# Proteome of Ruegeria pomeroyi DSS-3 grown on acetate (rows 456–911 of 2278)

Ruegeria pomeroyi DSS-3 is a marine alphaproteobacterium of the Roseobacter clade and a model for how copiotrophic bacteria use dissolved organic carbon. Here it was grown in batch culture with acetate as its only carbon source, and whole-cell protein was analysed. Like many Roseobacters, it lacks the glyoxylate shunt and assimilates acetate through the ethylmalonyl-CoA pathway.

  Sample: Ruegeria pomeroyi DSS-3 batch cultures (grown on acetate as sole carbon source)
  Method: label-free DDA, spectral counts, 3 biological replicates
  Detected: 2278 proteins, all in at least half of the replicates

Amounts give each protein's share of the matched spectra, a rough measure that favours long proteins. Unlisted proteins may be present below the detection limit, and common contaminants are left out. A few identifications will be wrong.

  SPO2862 CobW [0.059%]
  SPO3828 [0.059%]
  SPO1294 Polyhydroxyalkanoate synthesis repressor PhaR [0.059%]
  SPO1934 AAA+ ATPase domain-containing protein [0.059%]
  SPO2061 [0.059%]
  SPO1409 [0.059%]
  SPO0186 Bordetella uptake gene family protein [0.059%]
  SPO3649 [0.058%]
  ppk2 NDP-polyphosphate phosphotransferase 2 [0.058%]
  SPO2130 Citramalate synthase [0.058%]
  purM Phosphoribosylformylglycinamidine cyclo-ligase [0.058%]
  murC UDP-N-acetylmuramate--L-alanine ligase [0.058%]
  SPO2760 Metallo-beta-lactamase family protein [0.058%]
  SPO1886 Aldolase [0.058%]
  SPO0956 GcrA cell cycle regulator [0.058%]
  SPO3033 [0.058%]
  SPO1866 WHEP-TRS domain-containing protein [0.058%]
  SPO1351 [0.058%]
  SPO2348 Sarcosine oxidase subunit beta [0.057%]
  SPO2144 aspartate transaminase [0.057%]
  SPO1721 TRAP dicarboxylate transporter, DctP subunit, putative [0.057%]
  SPO2031 [0.057%]
  rplR Large ribosomal subunit protein uL18 [0.057%]
  SPO0482 NADH-ubiquinone oxidoreductase family protein [0.057%]
  SPO1926 site-specific DNA-methyltransferase (adenine-specific) [0.057%]
  SPO0264 CaiB/BaiF family protein [0.057%]
  SPO1345 [0.057%]
  glpK Glycerol kinase [0.057%]
  SPO1172 FMN-dependent alpha-hydroxy acid dehydrogenase family protein [0.057%]
  SPOA0207 Adenylate/guanylate cyclase [0.057%]
  SPO0561 ABC transporter [0.057%]
  miaB tRNA-2-methylthio-N(6)-dimethylallyladenosine synthase [0.057%]
  SPO2148 YibQ protein [0.057%]
  SPO0382 NifU domain protein [0.057%]
  SPO3821 Ornithine cyclodeaminase/mu-crystallin family protein [0.056%]
  SPO1183 [0.056%]
  SPO3076 [0.056%]
  panB 3-methyl-2-oxobutanoate hydroxymethyltransferase [0.056%]
  mutS DNA mismatch repair protein MutS [0.056%]
  carA Carbamoyl phosphate synthase small chain [0.056%]
  dapD 2,3,4,5-tetrahydropyridine-2,6-dicarboxylate N-succinyltransferase [0.056%]
  rpsS Small ribosomal subunit protein uS19 [0.056%]
  SPO1275 Cold shock family protein [0.056%]
  SPO2509 [0.056%]
  SPO2589 Aminotransferase [0.056%]
  SPO1520 Carbon monoxide dehydrogenase, medium subunit, putative [0.055%]
  SPO2014 [0.055%]
  SPO0425 MORN repeat protein [0.055%]
  SPO3435 Glutathione S-transferase family protein [0.055%]
  SPO2606 Bacterial extracellular solute-binding protein, family 7 [0.055%]
  SPO0426 [0.055%]
  SPO3199 [0.055%]
  SPO3874 [0.055%]
  SPO1852 Oxidoreductase, zinc-binding dehydrogenase family [0.055%]
  SPO2498 2''-deoxycytidine 5''-triphosphate deaminase-like protein [0.055%]
  fabH Beta-ketoacyl-[acyl-carrier-protein] synthase III [0.054%]
  SPO0677 3-methylmercaptopropionyl-CoA ligase [0.054%]
  SPO3542 2`,3`-cyclic-nucleotide 2`-phosphodiesterase, putative [0.054%]
  SPO0545 [0.054%]
  SPO2331 Efflux transporter, RND family, MFP subunit [0.054%]
  SPO1746 Sarcosine oxidase, alpha subunit family [0.054%]
  nuoI NADH-quinone oxidoreductase subunit I [0.054%]
  SPO3818 [0.054%]
  SPO2579 [0.054%]
  SPO0039 [0.054%]
  SPO3013 NADP-dependent oxidoreductase, L4bD family [0.054%]
  SPO3779 Transcriptional regulator, LysR family [0.054%]
  SPO2627 TRAP transporter small permease protein [0.053%]
  SPO0726 [0.053%]
  glmM Phosphoglucosamine mutase [0.053%]
  SPO2523 [0.053%]
  SPO1034 Uncharacterized protein [0.053%]
  SPO0254 [0.053%]
  SPO3272 Glutamate synthase family protein [0.053%]
  SPO0319 [0.053%]
  SPO0834 Formate dehydrogenase, alpha subunit [0.053%]
  rpsN Small ribosomal subunit protein uS14 [0.053%]
  SPO1207 [0.053%]
  SPO2692 Oxidoreductase, short chain dehydrogenase/reductase family [0.052%]
  SPO2637 ferredoxin--NADP(+) reductase [0.052%]
  SPO0507 [0.052%]
  plsX Phosphate acyltransferase [0.052%]
  pxpA 5-oxoprolinase subunit A [0.052%]
  SPO3471 Aminotransferase, class III [0.052%]
  SPO2017 FeS assembly protein SufD [0.052%]
  SPO3368 Aldehyde dehydrogenase family protein [0.052%]
  rpmB Large ribosomal subunit protein bL28 [0.052%]
  SPO0947 [0.052%]
  SPO3736 Glutathione-dependent peroxiredoxin [0.052%]
  SPO1996 Uncharacterized protein [0.052%]
  coaD Phosphopantetheine adenylyltransferase [0.052%]
  SPO2041 Iron-sulfur cluster-binding protein [0.052%]
  SPO0717 [0.051%]
  SPO3234 [0.051%]
  SPO0227 PaxA, putative [0.051%]
  SPOA0124 AAA+ ATPase domain-containing protein [0.051%]
  SPO0346a Lipoprotein [0.05%]
  SPO1221 Uncharacterized protein [0.05%]
  dapE Succinyl-diaminopimelate desuccinylase [0.05%]
  SPO0557 Mechanosensitive ion channel family protein [0.05%]
  clpP ATP-dependent Clp protease proteolytic subunit [0.05%]
  SPO3330 [0.05%]
  SPO2153 [0.05%]
  atpC ATP synthase epsilon chain [0.05%]
  atpH ATP synthase subunit delta [0.05%]
  SPO2321 [0.049%]
  SPO0879 Acyl-CoA dehydrogenase family protein [0.049%]
  SPO2076 [0.049%]
  SPO0791 M23/M37 peptidase/aminotransferase, class III [0.049%]
  SPO1873 Pyruvate ferredoxin/flavodoxin oxidoreductase family protein [0.049%]
  SPOA0093 FAD binding domain protein [0.049%]
  SPO2078 Penicillin amidase family protein [0.049%]
  SPO2738 Lipoprotein, putative [0.049%]
  SPO2998 Peptide/nickel/opine uptake family ABC transporter, ATP-binding protein [0.049%]
  SPO3087 Bacterial type II/III secretion system protein [0.049%]
  SPO0378 Sugar ABC transporter, ATP-binding protein [0.049%]
  SPO1239 [0.049%]
  pdxH Pyridoxine/pyridoxamine 5'-phosphate oxidase [0.049%]
  SPO1419 Ferredoxin [0.048%]
  SPO0735 [0.048%]
  SPO1011 [0.048%]
  SPO3431 Uncharacterized protein [0.048%]
  SPO3003 AMP-binding enzyme [0.048%]
  SPO1637 [0.048%]
  SPO1606 [0.048%]
  SPO1983 Histidine phosphotransferase ChpT C-terminal domain-containing protein [0.048%]
  pdxJ Pyridoxine 5'-phosphate synthase [0.048%]
  SPO3244 L-aspartate oxidase [0.048%]
  SPO2872 [0.048%]
  SPO3872 PD-(D/E)XK endonuclease-like domain-containing protein [0.048%]
  SPOA0006 PhoH-like protein [0.048%]
  hemE Uroporphyrinogen decarboxylase [0.048%]
  rpsP Small ribosomal subunit protein bS16 [0.047%]
  SPO2459 DUF4167 domain-containing protein [0.047%]
  SPO2607 Gamma-glutamylisopropylamide synthetase, putative [0.047%]
  nrdR Transcriptional repressor NrdR [0.047%]
  SPO0388 Probable branched-chain-amino-acid aminotransferase [0.047%]
  SPO0716 Phospholipid/glycerol acyltransferase domain-containing protein [0.047%]
  SPO3693 TRAP dicarboxylate transporter, DctP subunit [0.047%]
  SPO2066 ABC transporter, periplasmic substrate-binding protein [0.047%]
  SPOA0034 CBS domain protein [0.047%]
  SPOA0072 UPF0262 protein SPOA0072 [0.047%]
  nuoB NADH-quinone oxidoreductase subunit B [0.047%]
  SPO0574 ABC transporter, transmembrane ATP-binding protein, putative [0.047%]
  SPO3056 Flavin reductase like domain-containing protein [0.047%]
  SPO2085 [0.046%]
  SPO3620 Sulfonate ABC transporter, periplasmic sulfonate-binding protein [0.046%]
  dctP Solute-binding protein SPO1773 [0.046%]
  SPO3873 DNA 3'-5' helicase [0.046%]
  SPO1855 Mucin-associated surface protein [0.046%]
  yidC Membrane protein insertase YidC [0.046%]
  gloB Hydroxyacylglutathione hydrolase [0.046%]
  SPO3730 Endoribonuclease L-PSP family protein [0.046%]
  SPO0251 [0.046%]
  SPO0253 [0.046%]
  SPO1922 Mechanosensitive ion channel family protein [0.046%]
  SPO3726 Toluene tolerance family protein [0.046%]
  pyrC Dihydroorotase [0.046%]
  SPO2468 Amidohydrolase family protein [0.045%]
  SPO1553 Transcriptional regulator, GntR family [0.045%]
  SPO3077 TldD/PmbA family protein [0.045%]
  SPO3684 Transcriptional regulator, LacI family [0.045%]
  SPO2064 Phospholipase, patatin-like family [0.045%]
  rph Ribonuclease PH [0.045%]
  SPO0420 [0.045%]
  SPO2322 [0.044%]
  SPO1339 [0.044%]
  SPO1112 TRAP transporter, periplasmic protein [0.044%]
  SPO3745 [0.044%]
  cuyA L-cysteate sulfo-lyase [0.044%]
  SPOA0004 OmpA family protein [0.044%]
  rpoZ DNA-directed RNA polymerase subunit omega [0.044%]
  SPO2964 Uncharacterized protein [0.044%]
  SPO0668 Histidine--tRNA ligase [0.044%]
  SPO1006 NADH dehydrogenase subunit, putative [0.044%]
  SPO2724 Uncharacterized protein [0.044%]
  SPOA0030 [0.044%]
  SPO1182 [0.044%]
  SPO3737 Pyridine nucleotide-disulfide oxidoreductase family protein [0.044%]
  SPO0962 [0.044%]
  rpsL Small ribosomal subunit protein uS12 [0.044%]
  SPO3226 Lytic murein transglycosylase [0.043%]
  der GTPase Der [0.043%]
  SPO0339 Acyltransferase family protein [0.043%]
  SPO0079 Lipopolysaccharide export system ATP-binding protein LptB [0.043%]
  SPOA0435 Pyridoxal-phosphate dependent enzyme [0.043%]
  SPO3582 Kinase, pfkB family [0.043%]
  SPO2270 [0.043%]
  SPO3349 L-asparaginase, thermolabile family [0.043%]
  SPO2336 LysM domain protein [0.043%]
  SPO2213 [0.043%]
  aroB 3-dehydroquinate synthase [0.043%]
  SPO3715 Carbonic anhydrase [0.043%]
  SPO3156 L-threonine aldolase, low-specificity, putative [0.042%]
  rplV Large ribosomal subunit protein uL22 [0.042%]
  SPO0115 MaoC family protein/phosphate acetyl/butaryl transferase [0.042%]
  SPO1397 Efflux pump membrane transporter [0.042%]
  SPO3833 ATP-dependent RNA helicase, DEAD/DEAH box family [0.042%]
  SPO0262 [0.042%]
  SPO0875 [0.042%]
  SPO1633 Antifreeze glycopeptide polyprotein [0.042%]
  SPO0075 ErfK/YbiS/YcfS/YnhG family protein/Tat domain protein [0.042%]
  rplJ Large ribosomal subunit protein uL10 [0.042%]
  SPO3829 S-formylglutathione hydrolase [0.042%]
  SPO0935 Putative NAD(P)H nitroreductase [0.042%]
  SPO1508 Quinoprotein ethanol dehydrogenase [0.042%]
  SPO0711 [0.042%]
  murI Glutamate racemase [0.041%]
  SPO2918 Acetyl-CoA acyltransferase/thiolase [0.041%]
  SPO2101 Amidohydrolase family protein [0.041%]
  SPO2850 DnaJ domain protein [0.041%]
  SPO2612 DNA-binding protein HU, putative [0.041%]
  SPO3365 [0.041%]
  SPO1727 NDP-polyphosphate phosphotransferase 3 [0.041%]
  SPO3004 LysM/phospholipid-binding domain protein [0.041%]
  efp Elongation factor P [0.041%]
  SPO0686 [0.041%]
  SPO2789 [0.041%]
  SPOA0036 [0.041%]
  SPO3203 GTP pyrophosphokinase rsh [0.041%]
  ispG 4-hydroxy-3-methylbut-2-en-1-yl diphosphate synthase (flavodoxin) [0.041%]
  SPO1668 Zinc metalloprotease [0.041%]
  SPO1800 Iron-sulfur cluster-binding protein [0.041%]
  SPO2695 [0.04%]
  SPOA0413 Xanthine dehydrogenase family protein, small subunit [0.04%]
  SPO2074 [0.04%]
  dmdB 3-methylmercaptopropionyl-CoA ligase [0.04%]
  SPO3725 peptidoglycan glycosyltransferase [0.04%]
  SPO3348 Invasion associated family protein [0.04%]
  SPO2903 TPR/sulfotransferase domain protein [0.04%]
  SPO0055 OmpA domain protein [0.04%]
  SPO1206 [0.04%]
  SPO1944 YicC family protein [0.04%]
  SPO2885 Acetolactate synthase, catabolic, putative [0.04%]
  rsmH Ribosomal RNA small subunit methyltransferase H [0.039%]
  SPO0095 [0.039%]
  SPO1882 Enoyl-CoA hydratase/isomerase family protein [0.039%]
  SPO3740 [0.039%]
  SPO2572 TRAP transporter small permease protein [0.039%]
  SPOA0203 Orc1-like AAA ATPase domain-containing protein [0.039%]
  SPO3372 Uncharacterized protein [0.039%]
  SPO0656 [0.039%]
  SPO0336 MJ0042 family finger-like domain protein [0.039%]
  SPO1868 Glutaredoxin [0.039%]
  SPO0772 Enoyl-CoA hydratase/isomerase/3-hydroxyacyl-CoA dehydrogenase [0.039%]
  SPO3307 [0.039%]
  SPO1872 Transcriptional regulator, LysR family [0.039%]
  SPO2741 DNA polymerase III, delta prime subunit, putative [0.039%]
  SPO0820 CAIB/BAIF family protein [0.038%]
  pyrE Orotate phosphoribosyltransferase [0.038%]
  SPO0689 ATPase MipZ [0.038%]
  rpmD Large ribosomal subunit protein uL30 [0.038%]
  hisF Imidazole glycerol phosphate synthase subunit HisF [0.038%]
  SPO0906 Purine nucleoside phosphorylase [0.038%]
  rpsR Small ribosomal subunit protein bS18 [0.038%]
  SPO3442 PmbA [0.038%]
  SPO0111 Multidrug resistance protein MdtA-like barrel-sandwich hybrid domain-containing protein [0.038%]
  dmdC 3-methylmercaptopropionyl-CoA dehydrogenase [0.038%]
  SPO2202 Transcriptional regulator, LysR family [0.038%]
  SPO1154 Lipoprotein, putative [0.038%]
  SPO2812 [0.038%]
  SPO2776 Lipoprotein [0.038%]
  SPO2056 Thiamine-phosphate pyrophosphorylase, putative [0.038%]
  SPO0722 Corrinoid adenosyltransferase [0.038%]
  SPO0939 Peptidase, M48 family [0.038%]
  infC Translation initiation factor IF-3 [0.038%]
  SPO3468 [0.038%]
  SPO2848 DUF4177 domain-containing protein [0.038%]
  SPO1235 DUF2326 domain-containing protein [0.038%]
  SPO0685 [0.038%]
  SPO1679 [0.038%]
  SPO3347 Lysozyme inhibitor LprI-like N-terminal domain-containing protein [0.038%]
  SPO2048 [0.038%]
  SPO0948 [0.038%]
  SPO2723 Uncharacterized protein [0.038%]
  SPO1867 Cell division protein ZapA [0.038%]
  SPOA0430 Oxidoreductase, zinc-binding dehydrogenase family [0.037%]
  SPO2973a Lipoprotein [0.037%]
  SPO2929 [0.037%]
  SPO1314 [0.037%]
  SPO3005 ABC transporter, ATP binding/permease protein [0.037%]
  SPO2166 Lipoprotein, putative [0.037%]
  SPO3133 Transcription elongation factor [0.037%]
  ihfB Integration host factor subunit beta [0.037%]
  SPO0083 Exonuclease, putative [0.037%]
  SPO1517 [0.037%]
  SPO1072 Probable transcriptional regulatory protein SPO1072 [0.037%]
  gpmI 2,3-bisphosphoglycerate-independent phosphoglycerate mutase [0.037%]
  SPO1320 Lipoprotein, putative [0.037%]
  SPO1693 Endonuclease GajA/Old nuclease/RecF-like AAA domain-containing protein [0.037%]
  SPO2228 thioredoxin-dependent peroxiredoxin [0.037%]
  SPO0304 Lipoprotein, putative [0.037%]
  SPO3865 [0.037%]
  SPO0438 ErfK/YbiS/YcfS/YnhG family protein/Tat domain protein [0.036%]
  SPO3051 Oxidoreductase, short-chain dehydrogenase/reductase family [0.036%]
  SPO2160 Corrinoid methyltransferase protein, putative [0.036%]
  SPOA0438 Peptidyl-prolyl cis-trans isomerase [0.036%]
  SPO3593 Sulfatase family protein [0.036%]
  SPO3366 [0.036%]
  SPO1300 Glutamine synthetase family protein [0.036%]
  SPO0082 [0.036%]
  SPO3318 Sulfotransferase family protein [0.036%]
  SPO3417 Aminotransferase, classes I and II [0.036%]
  SPO3666 Oxidoreductase, FAD-binding protein [0.036%]
  SPO3322 Uncharacterized protein [0.036%]
  SPO2446 ABC transporter, ATP-binding protein [0.036%]
  hisH Imidazole glycerol phosphate synthase subunit HisH [0.036%]
  SPO3032 [0.036%]
  argB Acetylglutamate kinase [0.036%]
  SPO1415 Sterol carrier family protein [0.035%]
  SPO2470 [0.035%]
  SPO2824 [0.035%]
  SPO0976 Copper-binding protein [0.035%]
  SPO0674 [0.035%]
  SPO2968 Excalibur calcium-binding domain-containing protein [0.035%]
  SPO2670 [0.035%]
  SPOA0436 Hydrolase, alpha/beta fold family [0.035%]
  SPO3370 Peptidase, M16 family [0.035%]
  SPO3539 prephenate dehydratase [0.035%]
  SPO3761 [0.035%]
  SPO2932 Malate dehydrogenase [0.035%]
  SPO3415 Outer membrane lipoprotein carrier protein LolA, putative [0.035%]
  SPO0835 Cyclase, putative [0.035%]
  argF Ornithine carbamoyltransferase [0.035%]
  SPO1433 Oxidoreductase, aldo/keto reductase family [0.035%]
  SPO2136 [0.035%]
  SPO1659 Oligopeptide/dipeptide ABC transporter, periplasmic substrate-binding protein [0.034%]
  SPO0710 [0.034%]
  panC Pantothenate synthetase [0.034%]
  SPO2865 [0.034%]
  SPO3531 [0.034%]
  SPO3522 Iron-sulfur-binding protein, RdxA/RdxB/FixG family [0.034%]
  SPO3304 Amidase, hydantoinase/carbamoylase family [0.034%]
  SPO2951 DUF306 domain-containing protein [0.034%]
  SPO0273 [0.034%]
  pyrB Aspartate carbamoyltransferase catalytic subunit [0.034%]
  SPO1923 Alanine--tRNA ligase [0.033%]
  SPO2631 Transcriptional regulator, AsnC family [0.033%]
  SPO2595 Cytoskeleton protein RodZ-like C-terminal domain-containing protein [0.033%]
  SPO2938 Amidase family protein [0.033%]
  SPO3498a Lipoprotein [0.033%]
  rpmF Large ribosomal subunit protein bL32 [0.033%]
  SPO0003 [0.033%]
  SPO1830 Branched-chain amino acid ABC transporter, periplasmic branched-chain amino acid binding protein [0.033%]
  SPO2086 [0.033%]
  SPOA0303 Replication protein, putative [0.033%]
  rpmE Large ribosomal subunit protein bL31 [0.033%]
  SPO3587 Uncharacterized protein [0.033%]
  SPO1215 Peptidase, M20/M25/M40 family [0.033%]
  SPO2335 ABC transporter, ATP-binding/permease protein [0.033%]
  SPOA0076 Hydrolase, carbon-nitrogen family [0.033%]
  SPO1246 Aminomethyl transferase family protein [0.033%]
  trmFO Methylenetetrahydrofolate--tRNA-(uracil-5-)-methyltransferase TrmFO [0.033%]
  SPO1371 2-octaprenyl-6-methoxyphenol hydroxylase, putative [0.033%]
  SPO2645 Serine protease [0.033%]
  glnD Bifunctional uridylyltransferase/uridylyl-removing enzyme [0.032%]
  SPO0145 [0.032%]
  SPOA0428 Mandelate racemase/muconate lactonizing enzyme family protein [0.032%]
  SPO0643 Oxidoreductase, aldo/keto reductase family [0.032%]
  SPO3152 MaoC domain protein [0.032%]
  SPO2072 TPR domain protein [0.032%]
  SPO0915 Uncharacterized protein [0.032%]
  SPO2563 Hydroxypyruvate isomerase, putative [0.032%]
  SPO1253 [0.032%]
  hfq RNA-binding protein Hfq [0.032%]
  SPO1186 TPR domain protein [0.032%]
  SPO3341 Pyridoxal-phosphate dependent enzyme family protein [0.032%]
  ddl D-alanine--D-alanine ligase [0.032%]
  SPO2301 OsmC-like family protein [0.032%]
  SPO1355 [0.032%]
  SPO1375 Transcriptional regulator, GntR family [0.032%]
  SPO2230 Peptidase, M23/M37 family [0.032%]
  SPO0144 [0.032%]
  SPO3353 [0.032%]
  SPO0128 Oxidoreductase, short chain dehydrogenase/reductase family [0.032%]
  SPO2213a Excinuclease ABC subunit A [0.031%]
  SPO2680 AAA+ ATPase domain-containing protein [0.031%]
  pth Peptidyl-tRNA hydrolase [0.031%]
  SPO0412 Phasin domain-containing protein [0.031%]
  rpsT Small ribosomal subunit protein bS20 [0.031%]
  SPO3654 7-alpha-hydroxysteroid dehydrogenase, putative [0.031%]
  SPO1249 Paraquat-inducible protein, putative [0.031%]
  SPO3691 Fumarylacetoacetate hydrolase family protein [0.031%]
  SPO2374 [0.031%]
  SPO2020 Methyltransferase, FkbM family [0.031%]
  SPO3653 [0.031%]
  SPO0112 Poly(3-hydroxyalkanoate) polymerase family protein [0.031%]
  SPO1153 CoA-binding domain protein [0.031%]
  ihfA Integration host factor subunit alpha [0.031%]
  SPO1258 Hydrolase, alpha/beta fold family [0.031%]
  SPO2467 [0.031%]
  SPO3629 Ribosomal RNA small subunit methyltransferase E [0.031%]
  SPO0311 Uncharacterized protein [0.031%]
  rimP Ribosome maturation factor RimP [0.031%]
  ydiU Protein nucleotidyltransferase YdiU [0.03%]
  SPO1846 Branched-chain amino acid ABC transporter, periplasmic substrate-binding protein [0.03%]
  lpxB Lipid-A-disaccharide synthase [0.03%]
  SPO3815 ABC transporter, permease protein [0.03%]
  dxs 1-deoxy-D-xylulose-5-phosphate synthase [0.03%]
  SPO1598 FAS1-like dehydratase domain-containing protein [0.03%]
  SPO2640 XdhC/CoxI family protein [0.03%]
  SPO1386 HIT family protein [0.03%]
  lexA LexA repressor [0.03%]
  trpD Anthranilate phosphoribosyltransferase [0.03%]
  SPO0697 [0.03%]
  SPO0272 [0.03%]
  SPO2674 [0.03%]
  SPO3757 Alkylhydroperoxidase AhpD family core domain protein [0.03%]
  SPO2092 Competence/damage-inducible protein CinA domain protein [0.03%]
  SPO1891 C4-dicarboxylate transport sensor protein DctB [0.03%]
  SPO2985 5-bromo-4-chloroindolyl phosphate hydrolysis protein [0.03%]
  SPO1888 [0.03%]
  SPO2083 [0.03%]
  pcm Protein-L-isoaspartate O-methyltransferase [0.03%]
  SPO0767 Methyltransferase, FkbM family [0.03%]
  SPO0514 Periplasmic serine protease, DO/DeqQ family [0.03%]
  SPO1263 Uncharacterized protein [0.03%]
  SPO0918 [0.03%]
  SPOA0038 Transcriptional regulator, LuxR family [0.029%]
  SPO0833 Formate dehydrogenase, beta subunit [0.029%]
  SPO2389 Oxidoreductase, molybdopterin-binding protein [0.029%]
  SPO2958 Histidinol-phosphatase [0.029%]
  SPO3426 DNA-binding response regulator [0.029%]
  SPO3070 Peptidase, M16 family [0.029%]
  SPO2827 Isoquinoline 1-oxidoreductase, beta subunit, putative [0.029%]
  SPO1013 Thiolase family protein [0.029%]
  SPO3142 YcjX family protein [0.029%]
  cysS Cysteine--tRNA ligase [0.029%]
  SPO3375 Heparinase II/III-like C-terminal domain-containing protein [0.029%]
  SPO2873 [0.029%]
  SPO2038 Metallo-beta-lactamase family protein [0.029%]
  infA Translation initiation factor IF-1 [0.029%]
  SPO1947 histidine kinase [0.029%]
  SPO0024 [0.029%]
  SPO2886 CAIB/BAIF family protein [0.029%]
  SPO0367 DNA-binding protein, H-NS family [0.029%]
  SPO3718 NLP/P60 family protein [0.029%]
  rpsO Small ribosomal subunit protein uS15 [0.029%]
  SPO0913 D-isomer specific 2-hydroxyacid dehydrogenase family protein [0.029%]
  SPO2939 [0.029%]
  SPO1929 Peptidoglycan binding protein, putative [0.028%]
  SPO1807 DNA-directed DNA polymerase [0.028%]
  surE 5'-nucleotidase SurE [0.028%]
  SPO0386 Universal stress family protein [0.028%]
  SPO1783 [0.028%]
  SPO0810 6-aminohexanoate-dimer hydrolase, putative [0.028%]
  SPO1631 CBS domain protein [0.028%]
  SPO1518 [0.028%]
  SPO0911 [0.028%]
  SPO1946 Bacterial transferase family protein [0.028%]
  SPO2715 GAF domain protein [0.028%]
  SPO0224 NDP-polyphosphate phosphotransferase 1 [0.028%]
  SPO1763 [0.028%]
  SPO3258 Glycosyl hydrolase, family 25 [0.028%]
  SPO2871 [0.028%]
  SPO1889 Alcohol dehydrogenase, zinc-containing [0.028%]